Title: DHDH, Dihydrodiol dehydrogenase, Felis catus

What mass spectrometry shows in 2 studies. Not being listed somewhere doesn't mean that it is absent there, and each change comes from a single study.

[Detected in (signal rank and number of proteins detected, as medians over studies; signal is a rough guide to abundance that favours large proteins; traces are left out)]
- skeletal muscle; rank 190 of 2100 (1 study)
- connective tissue; rank 460 of 1800 (1 study)
- oocytes; rank 2200 of 3200 (1 study)